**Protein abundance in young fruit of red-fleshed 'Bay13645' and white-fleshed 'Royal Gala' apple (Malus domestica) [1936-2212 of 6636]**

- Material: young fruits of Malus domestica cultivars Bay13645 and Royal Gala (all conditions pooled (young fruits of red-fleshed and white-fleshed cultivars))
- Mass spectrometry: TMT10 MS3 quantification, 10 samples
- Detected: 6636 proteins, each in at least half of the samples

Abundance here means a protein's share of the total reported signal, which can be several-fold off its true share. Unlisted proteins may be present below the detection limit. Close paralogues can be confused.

| rank | gene | protein name | amount (ppm) |
| --- | --- | --- | --- |
| 1936 | DVH24_029094 | Uncharacterized protein | 83 |
| 1937 | DVH24_004331 | Chlorophyll a-b binding protein, chloroplastic | 83 |
| 1938 | DVH24_005967 | Phosphoribosyl-AMP cyclohydrolase domain-containing protein | 83 |
| 1939 | DVH24_040575 | BSD domain-containing protein | 83 |
| 1940 | DVH24_013953 | Palmitoyl-protein thioesterase 1 | 83 |
| 1941 | DVH24_027641 | TOG domain-containing protein | 83 |
| 1942 | DVH24_009145 | DOD-type homing endonuclease domain-containing protein | 83 |
| 1943 | DVH24_023788 | geranylgeranyl diphosphate reductase | 83 |
| 1944 | DVH24_030058 | EF-hand domain-containing protein | 83 |
| 1945 | DVH24_012620 | Legumain prodomain domain-containing protein | 82 |
| 1946 | DVH24_021645 | methylcrotonoyl-CoA carboxylase | 82 |
| 1947 | DVH24_041878 | Uncharacterized protein | 82 |
| 1948 | DVH24_015232 | Branched-chain-amino-acid aminotransferase-like protein 1 | 82 |
| 1949 | DVH24_025795 | 3-hydroxyisobutyryl-CoA hydrolase | 82 |
| 1950 | DVH24_032428 | Uncharacterized protein | 82 |
| 1951 | DVH24_030298 | 5-amino-6-(5-phosphoribosylamino)uracil reductase | 82 |
| 1952 | DVH24_004970 | Nuclear pore protein | 82 |
| 1953 | DVH24_020245 | Uncharacterized protein | 82 |
| 1954 | DVH24_022065 | UDP-N-acetylglucosamine diphosphorylase | 82 |
| 1955 | DVH24_003031 | Uroporphyrinogen decarboxylase | 82 |
| 1956 | DVH24_017465 | CobW/HypB/UreG nucleotide-binding domain-containing protein | 82 |
| 1957 | DVH24_018040 | glucan endo-1,3-beta-D-glucosidase | 82 |
| 1958 | AFase1 | non-reducing end alpha-L-arabinofuranosidase | 82 |
| 1959 | DVH24_016979 | Uncharacterized protein | 82 |
| 1960 | DVH24_039143 | Late embryogenesis abundant protein LEA-2 subgroup domain-containing protein | 82 |
| 1961 | DVH24_019038 | Uncharacterized protein | 82 |
| 1962 | DVH24_036067 | Neutral ceramidase | 82 |
| 1963 | DVH24_017952 | Uncharacterized protein | 81 |
| 1964 | DVH24_003836 | MIF4G domain-containing protein | 81 |
| 1965 | DVH24_034949 | AB hydrolase-1 domain-containing protein | 81 |
| 1966 | DVH24_036790 | K Homology domain-containing protein | 81 |
| 1967 | DVH24_022882 | Peroxidase | 81 |
| 1968 | A9X9A3 | H(+)-exporting diphosphatase | 81 |
| 1969 | DVH24_042734 | YbaK/aminoacyl-tRNA synthetase-associated domain-containing protein | 81 |
| 1970 | DVH24_015985 | Xanthoxin dehydrogenase | 81 |
| 1971 | DVH24_030844 | HTH cro/C1-type domain-containing protein | 81 |
| 1972 | DVH24_006323 | NADP-dependent oxidoreductase domain-containing protein | 81 |
| 1973 | DVH24_018559 | Subtilisin-like protease fibronectin type-III domain-containing protein | 81 |
| 1974 | DVH24_022331 | Band 7 domain-containing protein | 81 |
| 1975 | DVH24_001041 | Adenylosuccinate lyase | 81 |
| 1976 | DVH24_011158 | CASP-like protein | 81 |
| 1977 | DVH24_017020 | Dolichyl-diphosphooligosaccharide--protein glycosyltransferase subunit 3B | 81 |
| 1978 | DVH24_039846 | E2 ubiquitin-conjugating enzyme | 81 |
| 1979 | DVH24_007439 | J domain-containing protein | 81 |
| 1980 | DVH24_008527 | Conserved oligomeric Golgi complex subunit 2 | 80 |
| 1981 | DVH24_002945 | asparagine--tRNA ligase | 80 |
| 1982 | DVH24_040299 | Uncharacterized protein | 80 |
| 1983 | DVH24_020339 | Reticulon-like protein | 80 |
| 1984 | DVH24_029730 | ferredoxin--NADP(+) reductase | 80 |
| 1985 | DVH24_031527 | acetate--CoA ligase | 80 |
| 1986 | MdGDSL | Zinc finger protein | 80 |
| 1987 | DVH24_033167 | Conserved oligomeric Golgi complex subunit 1 | 80 |
| 1988 | DVH24_030149 | Formamidase | 79 |
| 1989 | DVH24_013721 | K Homology domain-containing protein | 79 |
| 1990 | DVH24_039911 | Actin | 79 |
| 1991 | DVH24_016375 | Transmembrane 9 superfamily member | 79 |
| 1992 | DVH24_013308 | Heat shock 70 kDa protein 8 | 79 |
| 1993 | DVH24_016428 | cysteine desulfurase | 79 |
| 1994 | DVH24_032711 | protein-serine/threonine phosphatase | 79 |
| 1995 | DVH24_031893 | Tubulin alpha chain | 79 |
| 1996 | DVH24_024790 | Uncharacterized protein | 79 |
| 1997 | DVH24_023487 | Protein kinase domain-containing protein | 79 |
| 1998 | DVH24_036567 | AAA+ ATPase domain-containing protein | 79 |
| 1999 | DVH24_041955 | Uncharacterized protein | 79 |
| 2000 | DVH24_029205 | Phospholipase/carboxylesterase/thioesterase domain-containing protein | 78 |
| 2001 | FKBP20-1a | peptidylprolyl isomerase | 78 |
| 2002 | DVH24_001550 | J domain-containing protein | 78 |
| 2003 | DVH24_034464 | Proline iminopeptidase | 78 |
| 2004 | DVH24_037071 | CSC1-like protein HYP1 | 78 |
| 2005 | DVH24_032356 | DUF1068 domain-containing protein | 78 |
| 2006 | DVH24_017989 | Lactoylglutathione lyase | 78 |
| 2007 | DVH24_026182 | NADH dehydrogenase [ubiquinone] iron-sulfur protein 4, mitochondrial | 78 |
| 2008 | DVH24_018438 | Aconitate hydratase | 78 |
| 2009 | DVH24_042573 | Uncharacterized protein | 78 |
| 2010 | DVH24_027264 | Pectinesterase inhibitor domain-containing protein | 78 |
| 2011 | DVH24_007084 | Pyruvate dehydrogenase E1 component subunit alpha | 78 |
| 2012 | DVH24_042044 | 1,3-beta-glucan synthase | 78 |
| 2013 | DVH24_005223 | TPX2 C-terminal domain-containing protein | 78 |
| 2014 | DVH24_039111 | Uncharacterized protein | 78 |
| 2015 | DVH24_000182 | Ig-like domain-containing protein | 77 |
| 2016 | DVH24_022187 | Coatomer alpha subunit C-terminal domain-containing protein | 77 |
| 2017 | DVH24_036065 | CR-type domain-containing protein | 77 |
| 2018 | EFTS | Elongation factor Ts, mitochondrial | 77 |
| 2019 | DVH24_016544 | adenylate kinase | 77 |
| 2020 | DVH24_022056 | Thioredoxin domain-containing protein | 77 |
| 2021 | DVH24_002238 | Membrane-associated 30 kDa protein, chloroplastic | 76 |
| 2022 | DVH24_004815 | magnesium-protoporphyrin IX monomethyl ester (oxidative) cyclase | 76 |
| 2023 | DVH24_021696 | DNA-directed RNA polymerase RpoA/D/Rpb3-type domain-containing protein | 76 |
| 2024 | DVH24_017164 | Tyrosinase copper-binding domain-containing protein | 76 |
| 2025 | M9T9I8 | Enoyl-ACP reductase | 76 |
| 2026 | PIN1 | Peptidyl-prolyl cis-trans isomerase Pin1 | 76 |
| 2027 | DVH24_007457 | Cytidyltransferase-like domain-containing protein | 76 |
| 2028 | DVH24_033678 | Glycosyl transferase family 3 domain-containing protein | 76 |
| 2029 | DVH24_004050 | glycerophosphodiester phosphodiesterase | 76 |
| 2030 | DVH24_032391 | Fe2OG dioxygenase domain-containing protein | 76 |
| 2031 | DVH24_011484 | Homeobox domain-containing protein | 76 |
| 2032 | DVH24_033812 | C2 NT-type domain-containing protein | 76 |
| 2033 | DVH24_039017 | ABC transporter domain-containing protein | 76 |
| 2034 | DVH24_023502 | Prostaglandin E synthase 2 | 76 |
| 2035 | DVH24_041407 | Cullin family profile domain-containing protein | 76 |
| 2036 | DVH24_026545 | Morc S5 domain-containing protein | 76 |
| 2037 | DVH24_028334 | Ubiquitin receptor RAD23 | 76 |
| 2038 | DVH24_021842 | T-complex protein 1 subunit gamma | 76 |
| 2039 | DVH24_038408 | Peroxidase | 75 |
| 2040 | DVH24_005703 | NADP-dependent oxidoreductase domain-containing protein | 75 |
| 2041 | DVH24_002169 | Lysine--tRNA ligase | 75 |
| 2042 | DVH24_030060 | Red chlorophyll catabolite reductase | 75 |
| 2043 | DVH24_014245 | Phospholipid/glycerol acyltransferase domain-containing protein | 75 |
| 2044 | DVH24_029717 | L-ascorbate peroxidase | 75 |
| 2045 | DVH24_002303 | Diacylglycerol kinase | 75 |
| 2046 | DVH24_009947 | AIG1-type G domain-containing protein | 75 |
| 2047 | DVH24_040994 | Serine/threonine protein phosphatase 2A regulatory subunit | 75 |
| 2048 | DVH24_022551 | Glycosyl transferase CAP10 domain-containing protein | 75 |
| 2049 | DVH24_016549 | Charged multivesicular body protein 5 | 75 |
| 2050 | DVH24_022666 | RNA helicase | 75 |
| 2051 | DVH24_015213 | serine--tRNA ligase | 75 |
| 2052 | DVH24_013649 | AB hydrolase-1 domain-containing protein | 74 |
| 2053 | DVH24_008768 | Uncharacterized protein | 74 |
| 2054 | DVH24_002837 | Chalcone isomerase domain-containing protein | 74 |
| 2055 | DVH24_036598 | Uncharacterized protein | 74 |
| 2056 | DVH24_012622 | PITH domain-containing protein | 74 |
| 2057 | DVH24_031296 | Embryo-specific protein 3 | 74 |
| 2058 | DVH24_025223 | eRF1 domain-containing protein | 74 |
| 2059 | DVH24_040478 | Phosphatase PP2A regulatory subunit A/Splicing factor 3B subunit 1-like HEAT repeat domain-containing protein | 74 |
| 2060 | DVH24_042279 | 4-hydroxy-3-methylbut-2-enyl diphosphate reductase | 74 |
| 2061 | DVH24_029005 | Calmodulin-binding protein | 74 |
| 2062 | DVH24_018392 | SAC domain-containing protein | 74 |
| 2063 | DVH24_031897 | Cullin family profile domain-containing protein | 74 |
| 2064 | DVH24_001149 | CCD97-like C-terminal domain-containing protein | 74 |
| 2065 | DVH24_008504 | Uncharacterized protein | 74 |
| 2066 | DVH24_039195 | Uncharacterized protein | 73 |
| 2067 | DVH24_025298 | Dihydrolipoyl dehydrogenase | 73 |
| 2068 | DVH24_026025 | Anaphase-promoting complex subunit 4 WD40 domain-containing protein | 73 |
| 2069 | DVH24_025077 | Small ribosomal subunit protein uS5 C-terminal domain-containing protein | 73 |
| 2070 | DVH24_008893 | ribulose-phosphate 3-epimerase | 73 |
| 2071 | DVH24_000219 | TATA element modulatory factor 1 TATA binding domain-containing protein | 73 |
| 2072 | DVH24_000984 | UBX domain-containing protein | 73 |
| 2073 | DVH24_016957 | Uncharacterized protein | 73 |
| 2074 | DVH24_008034 | Glutathione peroxidase | 73 |
| 2075 | DVH24_041381 | Uncharacterized protein | 73 |
| 2076 | DVH24_041437 | Acyl carrier protein | 73 |
| 2077 | DVH24_012092 | SNRNP25 ubiquitin-like domain-containing protein | 73 |
| 2078 | DVH24_031425 | Ras-related protein RHN1-like | 73 |
| 2079 | DVH24_027346 | small monomeric GTPase | 73 |
| 2080 | DVH24_024374 | S1 motif domain-containing protein | 73 |
| 2081 | DVH24_019994 | phosphogluconate dehydrogenase (NADP(+)-dependent, decarboxylating) | 73 |
| 2082 | DVH24_038008 | Mitochondrial dicarboxylate/tricarboxylate transporter DTC | 73 |
| 2083 | FKBP12 | peptidylprolyl isomerase | 73 |
| 2084 | DVH24_026118 | Leucine-rich repeat-containing N-terminal plant-type domain-containing protein | 73 |
| 2085 | DVH24_000542 | Protein kinase domain-containing protein | 73 |
| 2086 | DVH24_000106 | Phospholipase D | 73 |
| 2087 | DVH24_038487 | Peptidyl-prolyl cis-trans isomerase | 72 |
| 2088 | DVH24_024617 | Uncharacterized protein | 72 |
| 2089 | DVH24_036669 | Glutathione synthetase | 72 |
| 2090 | DVH24_011149 | Alpha-glucosidase | 72 |
| 2091 | DVH24_033227 | Signal recognition particle 14 kDa protein | 72 |
| 2092 | DVH24_000667 | Cell wall hydroxyproline-rich glycoprotein | 72 |
| 2093 | DVH24_037082 | Cystathionine gamma synthase | 72 |
| 2094 | DVH24_025451 | Small-subunit processome Utp12 domain-containing protein | 72 |
| 2095 | DVH24_009461 | Acetolactate synthase | 72 |
| 2096 | DVH24_029489 | Uncharacterized protein | 72 |
| 2097 | DVH24_036414 | non-specific serine/threonine protein kinase | 72 |
| 2098 | DVH24_026213 | Casein kinase II subunit alpha | 72 |
| 2099 | DVH24_027931 | choline-phosphate cytidylyltransferase | 72 |
| 2100 | DVH24_009607 | Major facilitator superfamily (MFS) profile domain-containing protein | 72 |
| 2101 | DVH24_008277 | Uncharacterized protein | 72 |
| 2102 | DVH24_020993 | Lunapark domain-containing protein | 72 |
| 2103 | DVH24_006147 | UDP-arabinopyranose mutase | 72 |
| 2104 | DVH24_029770 | GYF domain-containing protein | 72 |
| 2105 | DVH24_007591 | Gnk2-homologous domain-containing protein | 71 |
| 2106 | DVH24_011040 | Glycine cleavage system H protein | 71 |
| 2107 | DVH24_020967 | MPN domain-containing protein | 71 |
| 2108 | DVH24_012434 | Alpha/beta hydrolase fold-3 domain-containing protein | 71 |
| 2109 | DVH24_016246 | 2-C-methyl-D-erythritol 4-phosphate cytidylyltransferase | 71 |
| 2110 | DVH24_035836 | Uncharacterized protein | 71 |
| 2111 | DVH24_013209 | Translocation protein SEC62 | 71 |
| 2112 | DVH24_024719 | SIS domain-containing protein | 71 |
| 2113 | DVH24_010563 | Rho GDP-dissociation inhibitor 1-like | 71 |
| 2114 | MLO | MLO-like protein | 71 |
| 2115 | DVH24_007867 | PRISE-like Rossmann-fold domain-containing protein | 71 |
| 2116 | DVH24_029573 | Eukaryotic translation initiation factor 3 subunit K | 71 |
| 2117 | DVH24_022899 | Laccase | 71 |
| 2118 | DVH24_000341 | Uncharacterized protein | 71 |
| 2119 | DVH24_036626 | AB hydrolase-1 domain-containing protein | 71 |
| 2120 | DVH24_026453 | Pentacotripeptide-repeat region of PRORP domain-containing protein | 71 |
| 2121 | DVH24_017526 | Exocyst component Exo84 C-terminal domain-containing protein | 71 |
| 2122 | DVH24_035686 | MHD domain-containing protein | 71 |
| 2123 | DVH24_032854 | Uncharacterized protein | 71 |
| 2124 | DVH24_015670 | Eukaryotic translation initiation factor 3 subunit J | 71 |
| 2125 | DVH24_041840 | Proteasome activator subunit 4 | 70 |
| 2126 | DVH24_029560 | beta-ketoacyl-[acyl-carrier-protein] synthase I | 70 |
| 2127 | DVH24_032504 | GOLD domain-containing protein | 70 |
| 2128 | DVH24_007808 | Uncharacterized protein | 70 |
| 2129 | DVH24_027788 | alpha-1,2-Mannosidase | 70 |
| 2130 | DVH24_009777 | Tubulin gamma chain | 70 |
| 2131 | DVH24_016251 | Suppressor of forked domain-containing protein | 70 |
| 2132 | DVH24_037150 | Protein CLP1 homolog | 70 |
| 2133 | DVH24_042796 | Aldehyde dehydrogenase domain-containing protein | 70 |
| 2134 | DVH24_017331 | Dihydroorotate dehydrogenase (quinone), mitochondrial | 70 |
| 2135 | DVH24_011138 | Thioesterase domain-containing protein | 70 |
| 2136 | DVH24_035569 | Protoporphyrinogen oxidase | 70 |
| 2137 | DVH24_005825 | superoxide dismutase | 70 |
| 2138 | DVH24_036205 | AMP deaminase | 70 |
| 2139 | DVH24_007586 | glucan endo-1,3-beta-D-glucosidase | 70 |
| 2140 | DVH24_015255 | Histidine-containing phosphotransfer protein | 70 |
| 2141 | DVH24_023662 | Agmatine deiminase | 70 |
| 2142 | DVH24_006365 | Uncharacterized protein | 70 |
| 2143 | DVH24_039770 | adenylate kinase | 70 |
| 2144 | DVH24_011390 | Uncharacterized protein | 69 |
| 2145 | DVH24_009596 | NAD-dependent epimerase/dehydratase domain-containing protein | 69 |
| 2146 | DVH24_007136 | Pectate lyase | 69 |
| 2147 | DVH24_020981 | glucan endo-1,3-beta-D-glucosidase | 69 |
| 2148 | DVH24_009910 | Malate dehydrogenase | 69 |
| 2149 | DVH24_026283 | nicotinate phosphoribosyltransferase | 69 |
| 2150 | DVH24_021618 | Enoyl reductase (ER) domain-containing protein | 69 |
| 2151 | DVH24_034539 | HECT-type E3 ubiquitin transferase | 69 |
| 2152 | DVH24_026119 | Malate dehydrogenase | 69 |
| 2153 | DVH24_009374 | Probable ubiquitin carboxyl-terminal hydrolase MINDY-4 | 69 |
| 2154 | DVH24_030905 | Protein kinase domain-containing protein | 69 |
| 2155 | DVH24_032592 | UDP-glycosyltransferases domain-containing protein | 68 |
| 2156 | DVH24_036410 | ethanolamine-phosphate cytidylyltransferase | 68 |
| 2157 | DVH24_040218 | Thioredoxin domain-containing protein | 68 |
| 2158 | DVH24_005157 | Kinesin motor domain-containing protein | 68 |
| 2159 | DVH24_039100 | Copper ion binding protein | 68 |
| 2160 | DVH24_028765 | Large ribosomal subunit protein eL14 domain-containing protein | 68 |
| 2161 | DVH24_032127 | Nuclear matrix constituent protein 1-like protein | 68 |
| 2162 | DVH24_008303 | UBX domain-containing protein | 68 |
| 2163 | DVH24_009533 | SUI1 domain-containing protein | 68 |
| 2164 | DVH24_016186 | Thioredoxin domain-containing protein | 68 |
| 2165 | DVH24_021847 | Obg-like ATPase 1 | 68 |
| 2166 | DVH24_006332 | DNA topoisomerase (ATP-hydrolyzing) | 68 |
| 2167 | DVH24_017231 | Lipoxygenase | 68 |
| 2168 | DVH24_008716 | Glycosyl transferase family 3 domain-containing protein | 68 |
| 2169 | DVH24_039232 | Pterin-binding domain-containing protein | 68 |
| 2170 | DVH24_034730 | RING-type domain-containing protein | 68 |
| 2171 | DVH24_018031 | Phosphotransferase | 68 |
| 2172 | DVH24_038589 | Fe2OG dioxygenase domain-containing protein | 68 |
| 2173 | DVH24_041411 | CBS domain-containing protein | 68 |
| 2174 | DVH24_007021 | Enoyl reductase (ER) domain-containing protein | 68 |
| 2175 | DHN11 | Dehydrin 11 | 68 |
| 2176 | DVH24_010058 | Protein kinase domain-containing protein | 68 |
| 2177 | DVH24_013236 | Uncharacterized protein | 68 |
| 2178 | OPR10 | 12-oxophytodienoate reductase | 68 |
| 2179 | DVH24_025744 | glutathione transferase | 68 |
| 2180 | DVH24_022224 | ABC-type xenobiotic transporter | 68 |
| 2181 | DVH24_026527 | Dehydrin | 68 |
| 2182 | DVH24_011394 | Cellulose synthase | 68 |
| 2183 | DVH24_004221 | Sugar phosphate transporter domain-containing protein | 67 |
| 2184 | DVH24_019655 | glucan endo-1,3-beta-D-glucosidase | 67 |
| 2185 | DVH24_016554 | AIG1-type G domain-containing protein | 67 |
| 2186 | DVH24_034545 | HMA domain-containing protein | 67 |
| 2187 | DVH24_015958 | Translation initiation factor eIF2B subunit beta | 67 |
| 2188 | DVH24_030986 | Major facilitator superfamily (MFS) profile domain-containing protein | 67 |
| 2189 | DVH24_040143 | Beta-catenin-like protein 1 N-terminal domain-containing protein | 67 |
| 2190 | DVH24_037062 | Chorismate mutase | 67 |
| 2191 | DVH24_016488 | Bifunctional inhibitor/plant lipid transfer protein/seed storage helical domain-containing protein | 67 |
| 2192 | DVH24_012451 | Vacuolar import/degradation Vid27 C-terminal domain-containing protein | 67 |
| 2193 | DVH24_016376 | non-specific serine/threonine protein kinase | 67 |
| 2194 | DVH24_003129 | Probable bifunctional methylthioribulose-1-phosphate dehydratase/enolase-phosphatase E1 | 67 |
| 2195 | DVH24_023951 | Vacuolar membrane protease | 67 |
| 2196 | DVH24_004237 | Trafficking protein particle complex subunit | 67 |
| 2197 | DVH24_012931 | MHD domain-containing protein | 67 |
| 2198 | DVH24_041195 | Uncharacterized protein | 67 |
| 2199 | DVH24_025695 | Uncharacterized protein | 67 |
| 2200 | DVH24_023478 | dihydropyrimidine dehydrogenase (NADP(+)) | 67 |
| 2201 | A3DSX0 | Malate dehydrogenase | 67 |
| 2202 | DVH24_027421 | Large ribosomal subunit protein uL15/eL18 domain-containing protein | 67 |
| 2203 | DVH24_035535 | Coatomer subunit delta | 67 |
| 2204 | DVH24_013616 | Uncharacterized protein | 67 |
| 2205 | DVH24_036650 | Peptidase A1 domain-containing protein | 67 |
| 2206 | DVH24_035927 | Uncharacterized protein | 66 |
| 2207 | DVH24_005514 | Homoserine dehydrogenase | 66 |
| 2208 | DVH24_037227 | carbonic anhydrase | 66 |
| 2209 | DVH24_013018 | Vacuolar protein sorting-associated protein 35 | 66 |
| 2210 | DVH24_033556 | J domain-containing protein | 66 |
| 2211 | DVH24_032629 | NADP-dependent oxidoreductase domain-containing protein | 66 |
| 2212 | DVH24_033902 | non-specific serine/threonine protein kinase | 66 |